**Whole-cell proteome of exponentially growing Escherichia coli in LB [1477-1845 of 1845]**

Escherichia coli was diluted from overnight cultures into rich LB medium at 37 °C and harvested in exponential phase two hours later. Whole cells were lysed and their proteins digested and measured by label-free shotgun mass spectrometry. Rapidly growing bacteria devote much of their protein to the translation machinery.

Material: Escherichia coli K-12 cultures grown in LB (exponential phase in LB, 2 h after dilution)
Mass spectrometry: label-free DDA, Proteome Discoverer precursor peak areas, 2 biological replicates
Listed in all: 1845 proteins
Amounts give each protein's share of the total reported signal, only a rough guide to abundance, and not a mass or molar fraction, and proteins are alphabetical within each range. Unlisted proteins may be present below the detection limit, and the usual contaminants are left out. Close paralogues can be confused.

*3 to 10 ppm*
aer Aerotaxis receptor
allE (S)-ureidoglycine aminohydrolase
ampH D-alanyl-D-alanine-carboxypeptidase/endopeptidase AmpH
argD Acetylornithine/succinyldiaminopimelate aminotransferase
argE Acetylornithine deacetylase
argP HTH-type transcriptional regulator ArgP
aroF Phospho-2-dehydro-3-deoxyheptonate aldolase, Tyr-sensitive
astA Arginine N-succinyltransferase
barA Signal transduction histidine-protein kinase BarA
bioH Pimeloyl-[acyl-carrier protein] methyl ester esterase
blc Outer membrane lipoprotein Blc
btuR Corrinoid adenosyltransferase
cedA Cell division activator CedA
cheB Protein-glutamate methylesterase/protein-glutamine glutaminase
cheZ Protein phosphatase CheZ
clsA Cardiolipin synthase A
cnu OriC-binding nucleoid-associated protein
cobT Nicotinate-nucleotide--dimethylbenzimidazole phosphoribosyltransferase
cpxA Sensor histidine kinase CpxA
cspG Cold shock-like protein CspG
cstA Peptide transporter CstA
cusR Transcriptional regulatory protein CusR
cycA D-serine/D-alanine/glycine transporter
cysH Phosphoadenosine 5'-phosphosulfate reductase
dauA C4-dicarboxylic acid transporter DauA
dbpA ATP-dependent RNA helicase DbpA
dcm DNA-cytosine methyltransferase
dctA Aerobic C4-dicarboxylate transport protein
decR DNA-binding transcriptional activator DecR
dgoR Galactonate operon transcriptional repressor
dicA HTH-type transcriptional regulator DicA
dnaT Replication restart protein DnaT
dsbD Thiol:disulfide interchange protein DsbD
dusC tRNA-dihydrouridine(16) synthase
ebgR HTH-type transcriptional regulator EbgR
erfK Probable L,D-transpeptidase ErfK/SrfK
etk Tyrosine-protein kinase etk
eutB Ethanolamine ammonia-lyase large subunit
fadA 3-ketoacyl-CoA thiolase FadA
fadI 3-ketoacyl-CoA thiolase FadI
fadJ Fatty acid oxidation complex subunit alpha
fdhD Sulfur carrier protein FdhD
fepC Ferric enterobactin transport ATP-binding protein FepC
fetA Probable iron export ATP-binding protein FetA
fhuE Hydroxamate siderophore receptor FhuE
flgA Flagella basal body P-ring formation protein FlgA
flgL Flagellar hook-associated protein 3
fliD Flagellar hook-associated protein 2
fliP Flagellar biosynthetic protein FliP
frdC Fumarate reductase subunit C
frmB S-formylglutathione hydrolase FrmB
ftsQ Cell division protein FtsQ
fumB Fumarate hydratase class I, anaerobic
gatB PTS system galactitol-specific EIIB component
gatD Galactitol 1-phosphate 5-dehydrogenase
ghxP Guanine/hypoxanthine permease GhxP
glgB 1,4-alpha-glucan branching enzyme GlgB
glnP Glutamine transport system permease protein GlnP
glpE Thiosulfate sulfurtransferase GlpE
glrR Transcriptional regulatory protein GlrR
glsA2 Glutaminase 2
gluQ Glutamyl-Q tRNA(Asp) synthetase
gmhB D-glycero-beta-D-manno-heptose-1,7-bisphosphate 7-phosphatase
hemD Uroporphyrinogen-III synthase
hemF Oxygen-dependent coproporphyrinogen-III oxidase
hexR HTH-type transcriptional regulator HexR
holA DNA polymerase III subunit delta
holB DNA polymerase III subunit delta'
hrpB ATP-dependent RNA helicase HrpB
hxpA Hexitol phosphatase A
hypB Hydrogenase maturation factor HypB
idi Isopentenyl-diphosphate Delta-isomerase
ilvC Ketol-acid reductoisomerase (NADP(+))
inaA Protein InaA
insL2 Putative transposase InsL for insertion sequence element IS186B
ispD 2-C-methyl-D-erythritol 4-phosphate cytidylyltransferase
ispF 2-C-methyl-D-erythritol 2,4-cyclodiphosphate synthase
kch Voltage-gated potassium channel Kch
kdsC 3-deoxy-D-manno-octulosonate 8-phosphate phosphatase KdsC
kdsD Arabinose 5-phosphate isomerase KdsD
kup Low affinity potassium transport system protein Kup
lapB Lipopolysaccharide assembly protein B
ldcA Murein tetrapeptide carboxypeptidase
leuC 3-isopropylmalate dehydratase large subunit
lipB Octanoyltransferase
lldD L-lactate dehydrogenase
lpxK Tetraacyldisaccharide 4'-kinase
mcrB Type IV methyl-directed restriction enzyme EcoKMcrB subunit
mdtA Multidrug resistance protein MdtA
menA 1,4-dihydroxy-2-naphthoate octaprenyltransferase
menD 2-succinyl-5-enolpyruvyl-6-hydroxy-3-cyclohexene-1-carboxylate synthase
mepM Murein DD-endopeptidase MepM
mepS Murein DD-endopeptidase MepS/Murein LD-carboxypeptidase
metC Cystathionine beta-lyase MetC
mgsA Methylglyoxal synthase
mhpR DNA-binding transcriptional activator MhpR
minE Cell division topological specificity factor
mlaE Intermembrane phospholipid transport system permease protein MlaE
mlc DNA-binding transcriptional repressor Mlc
mliC Membrane-bound lysozyme inhibitor of C-type lysozyme
murQ N-acetylmuramic acid 6-phosphate etherase
mutL DNA mismatch repair protein MutL
mutT 8-oxo-dGTP diphosphatase
nagK N-acetyl-D-glucosamine kinase
nanE Putative N-acetylmannosamine-6-phosphate 2-epimerase
nanK N-acetylmannosamine kinase
nanY 2,7-anhydro-N-acetylneuraminate hydratase
narI Respiratory nitrate reductase 1 gamma chain
narP Nitrate/nitrite response regulator protein NarP
nei Endonuclease 8
nfrA Bacteriophage adsorption protein A
nmpC Putative outer membrane porin protein NmpC
nnr Bifunctional NAD(P)H-hydrate repair enzyme Nnr
nrdE Ribonucleoside-diphosphate reductase 2 subunit alpha
nrdF Ribonucleoside-diphosphate reductase 2 subunit beta
nudC NAD-capped RNA hydrolase NudC
nuoL NADH-quinone oxidoreductase subunit L
opgE Phosphoethanolamine transferase OpgE
oppB Oligopeptide transport system permease protein OppB
pabC Aminodeoxychorismate lyase
paeA Polyamine export protein
pdeK Probable cyclic di-GMP phosphodiesterase PdeK
pepE Peptidase E
phoA Alkaline phosphatase
pliG Inhibitor of g-type lysozyme
plsX Phosphate acyltransferase
pmrD Signal transduction protein PmrD
potF Putrescine-binding periplasmic protein PotF
pqiC Intermembrane transport lipoprotein PqiC
priA Replication restart protein PriA
proY Proline-specific permease ProY
psiF Phosphate starvation-inducible protein PsiF
purE N5-carboxyaminoimidazole ribonucleotide mutase
pyrE Orotate phosphoribosyltransferase
rapZ RNase adapter protein RapZ
rbn Ribonuclease BN
recB RecBCD enzyme subunit RecB
recC RecBCD enzyme subunit RecC
recG ATP-dependent DNA helicase RecG
recQ ATP-dependent DNA helicase RecQ
rfaH Transcription antitermination protein RfaH
rimI [Ribosomal protein bS18]-alanine N-acetyltransferase
rlmC 23S rRNA (uracil(747)-C(5))-methyltransferase RlmC
rluA Dual-specificity RNA pseudouridine synthase RluA
rluE Ribosomal large subunit pseudouridine synthase E
rmuC DNA recombination protein RmuC
rnhA Ribonuclease HI
rnk Regulator of nucleoside diphosphate kinase
rnlA mRNA endoribonuclease toxin LS
rnm 5'-3' exoribonuclease Rnm
rof Protein rof
rpe Ribulose-phosphate 3-epimerase
rspR HTH-type transcriptional repressor RspR
rssA NTE family protein RssA
sapB Putrescine export system permease protein SapB
sbcD Nuclease SbcCD subunit D
selO Protein nucleotidyltransferase SelO
selU tRNA 2-selenouridine synthase
sfsA Sugar fermentation stimulation protein A
sufS Cysteine desulfurase
tap Methyl-accepting chemotaxis protein IV
tapT tRNA-uridine aminocarboxypropyltransferase
tatD 3'-5' ssDNA/RNA exonuclease TatD
tdcE PFL-like enzyme TdcE
tdcF Putative reactive intermediate deaminase TdcF
thiM Hydroxyethylthiazole kinase
treR HTH-type transcriptional regulator TreR
trpGD Bifunctional protein TrpGD
tusD Sulfurtransferase TusD
uidR HTH-type transcriptional regulator UidR
uvrC UvrABC system protein C
uxuR Uxu operon transcriptional regulator
viaA Regulatory protein ViaA
waaC Lipopolysaccharide heptosyltransferase 1
waaO Lipopolysaccharide glucosyltransferase WaaO
waaQ Lipopolysaccharide heptosyltransferase 3
waaS Lipopolysaccharide core biosynthesis protein WaaS
wecA Undecaprenyl-phosphate alpha-N-acetylglucosaminyl 1-phosphate transferase
yaeQ Uncharacterized protein YaeQ
yagE Putative 2-dehydro-3-deoxy-D-gluconate aldolase YagE
yahJ Uncharacterized protein YahJ
ybcH Uncharacterized protein YbcH
ybfF Esterase YbfF
ybhB UPF0098 protein YbhB
ybiV Sugar phosphatase YbiV
yccS Inner membrane protein YccS
yccX Acylphosphatase
yceF 7-methyl-GTP pyrophosphatase
ycfS Probable L,D-transpeptidase YcfS
yciF Protein YciF
ycjX Ras-like GTPase YcjX
yddE Uncharacterized isomerase YddE
ydeI Uncharacterized protein YdeI
ydhJ Uncharacterized protein YdhJ
ydiJ D-2-hydroxyglutarate dehydrogenase
yeaO Uncharacterized protein YeaO
yecA Uncharacterized protein YecA
yecM Protein YecM
yedI Inner membrane protein YedI
yedP Mannosyl-3-phosphoglycerate phosphatase
yejG Uncharacterized protein YejG
yfeD Uncharacterized protein YfeD
yfhH Uncharacterized HTH-type transcriptional regulator YfhH
yfjD UPF0053 inner membrane protein YfjD
ygfA 5-formyltetrahydrofolate cyclo-ligase
yggU UPF0235 protein YggU
yhaJ Probable HTH-type transcriptional regulator YhaJ
yhhM Uncharacterized protein YhhM
yhjG AsmA family protein YhjG
yibQ Uncharacterized protein YibQ
yigA Uncharacterized protein YigA
yjbB Putative inorganic phosphate export protein YjbB
yjbR Uncharacterized protein YjbR
yjcE Uncharacterized Na(+)/H(+) exchanger YjcE
yjcH Inner membrane protein YjcH
yjjG Pyrimidine 5'-nucleotidase YjjG
ykgE Uncharacterized protein YkgE
yniB Uncharacterized protein YniB
ynjE Thiosulfate sulfurtransferase YnjE
yoaC Uncharacterized protein YoaC
yobA Protein YobA
yodD Uncharacterized protein YodD
ypdB Transcriptional regulatory protein YpdB
yqaB Fructose-1-phosphate phosphatase YqaB
yqjE Inner membrane protein YqjE
yqjK Uncharacterized protein YqjK
yraQ UPF0718 protein YraQ
yrbL Uncharacterized protein YrbL
ytjB Probable inner membrane protein Smp
zapE Cell division protein ZapE
znuC Zinc import ATP-binding protein ZnuC

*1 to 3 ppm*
agaV N-acetylgalactosamine-specific phosphotransferase enzyme IIB component 2
alaC Glutamate-pyruvate aminotransferase AlaC
anmK Anhydro-N-acetylmuramic acid kinase
argB Acetylglutamate kinase
argI Ornithine carbamoyltransferase subunit I
bdcR HTH-type transcriptional repressor BdcR
bisC Biotin sulfoxide reductase
cadC Transcriptional activator CadC
chiA Probable bifunctional chitinase/lysozyme
csdE Sulfur acceptor protein CsdE
dmsD Tat proofreading chaperone DmsD
epmC Elongation factor P lysine hydroxylase
eutL Bacterial microcompartment shell protein EutL
fadH 2,4-dienoyl-CoA reductase [(2E)-enoyl-CoA-producing]
fhuF Ferric siderophore reductase
fliK Flagellar hook-length control protein
folK 2-amino-4-hydroxy-6-hydroxymethyldihydropteridine pyrophosphokinase
fucI L-fucose isomerase
galR HTH-type transcriptional regulator GalR
garD Galactarate dehydratase (L-threo-forming)
garL 5-keto-4-deoxy-D-glucarate aldolase
ggt Glutathione hydrolase proenzyme
glpC Anaerobic glycerol-3-phosphate dehydrogenase subunit C
glpF Glycerol uptake facilitator protein
hda DnaA regulatory inactivator Hda
hdfR HTH-type transcriptional regulator HdfR
iaaA Isoaspartyl peptidase
iclR Transcriptional repressor IclR
insC4 Transposase InsC for insertion element IS2H
lapA Lipopolysaccharide assembly protein A
leuA 2-isopropylmalate synthase
leuB 3-isopropylmalate dehydrogenase
livK Leucine-specific-binding protein
lysC Lysine-sensitive aspartokinase 3
lysP Lysine-specific permease LysP
malK Maltose/maltodextrin import ATP-binding protein MalK
malY Protein MalY
matP Macrodomain Ter protein
mdlA Multidrug resistance-like ATP-binding protein MdlA
metB Cystathionine gamma-synthase
mngR Mannosyl-D-glycerate transport/metabolism system repressor MngR
modC Molybdenum import ATP-binding protein ModC
mtfA Mlc titration factor A
murJ Lipid II flippase MurJ
mutY Adenine DNA glycosylase
narX Nitrate/nitrite sensor protein NarX
nfi Endonuclease V
nhaR Transcriptional activator protein NhaR
nikA Nickel-binding periplasmic protein
nlpI Lipoprotein NlpI
otsB Trehalose-6-phosphate phosphatase
patZ Peptidyl-lysine N-acetyltransferase PatZ
pdeA Probable cyclic di-GMP phosphodiesterase PdeA
potB Spermidine/putrescine transport system permease protein PotB
prmC Release factor glutamine methyltransferase
pspF Psp operon transcriptional activator
purK N5-carboxyaminoimidazole ribonucleotide synthase
radD Putative DNA repair helicase RadD
ravA Regulatory ATPase RavA
rbsC Ribose import permease protein RbsC
recF DNA replication and repair protein RecF
recR Recombination protein RecR
rpoS RNA polymerase sigma factor RpoS
sapD Putrescine export system ATP-binding protein SapD
sdiA Regulatory protein SdiA
speC Constitutive ornithine decarboxylase
thiC Phosphomethylpyrimidine synthase
trmO tRNA (adenine(37)-N6)-methyltransferase
tus DNA replication terminus site-binding protein
uacR Putative uric acid sigma-54-dependent transcriptional regulator UacR
ubiH 2-octaprenyl-6-methoxyphenol hydroxylase
uidA Beta-glucuronidase
uxaA Altronate dehydratase
waaB Lipopolysaccharide 1,6-galactosyltransferase
wecD dTDP-fucosamine acetyltransferase
xylB Xylulose kinase
ybdK Putative glutamate--cysteine ligase 2
ybiU Uncharacterized protein YbiU
ycbB Probable L,D-transpeptidase YcbB
yceM Putative oxidoreductase YceM
ycgN UPF0260 protein YcgN
ycjG L-Ala-D/L-Glu epimerase
ydbH Probable phospholipid transport protein YdbH
ydhS Uncharacterized protein YdhS
yejA Uncharacterized protein YejA
ygeA Broad specificity amino-acid racemase YgeA
yghG Lipoprotein YghG
ygiS Probable deoxycholate-binding periplasmic protein YgiS
yhbW Luciferase-like monooxygenase
yhfZ Uncharacterized protein YhfZ
yhjD Inner membrane protein YhjD
yicN Uncharacterized protein YicN
yieP Uncharacterized HTH-type transcriptional regulator YieP
yihD Protein YihD
yiiQ Uncharacterized protein YiiQ
yjjV Uncharacterized metal-dependent hydrolase YjjV
yoaA ATP-dependent DNA helicase YoaA
yqeG Inner membrane transport protein YqeG
yraR Putative NAD(P)-binding protein YraR
yrfF Putative membrane protein IgaA homolog
ysgA Putative carboxymethylenebutenolidase
zapA Cell division protein ZapA
zntB Zinc transport protein ZntB

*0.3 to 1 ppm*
amiD N-acetylmuramoyl-L-alanine amidase AmiD
bcsG Cellulose biosynthesis protein BcsG
ccp Cytochrome c peroxidase Ccp
dgcI Probable diguanylate cyclase DgcI
flk Flagellar regulator flk
fsaA Fructose-6-phosphate aldolase 1
hemA Glutamyl-tRNA reductase
hisH Imidazole glycerol phosphate synthase subunit HisH
htrL Protein HtrL
marR Multiple antibiotic resistance protein MarR
metE 5-methyltetrahydropteroyltriglutamate--homocysteine methyltransferase
metF 5,10-methylenetetrahydrofolate reductase
modF ABC transporter ATP-binding protein ModF
mraZ Transcriptional regulator MraZ
nanM N-acetylneuraminate epimerase
nikR Nickel-responsive regulator
rbbA Ribosome-associated ATPase
rpiR HTH-type transcriptional regulator RpiR
sbmC DNA gyrase inhibitor
srlE PTS system glucitol/sorbitol-specific EIIB component
ubiX Flavin prenyltransferase UbiX
yafN Antitoxin YafN
yegU Uncharacterized protein YegU
yeiE Uncharacterized HTH-type transcriptional regulator YeiE
yfeR Uncharacterized HTH-type transcriptional regulator YfeR
yhdP Intermembrane phospholipid transporter YhdP
yhjC Uncharacterized HTH-type transcriptional regulator YhjC
yjbQ UPF0047 protein YjbQ
yqgE UPF0301 protein YqgE

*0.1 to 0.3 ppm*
bioA Adenosylmethionine-8-amino-7-oxononanoate aminotransferase
bolA DNA-binding transcriptional regulator BolA
flgB Flagellar basal body rod protein FlgB
livF High-affinity branched-chain amino acid transport ATP-binding protein LivF
nuoH NADH-quinone oxidoreductase subunit H
sgrR HTH-type transcriptional regulator SgrR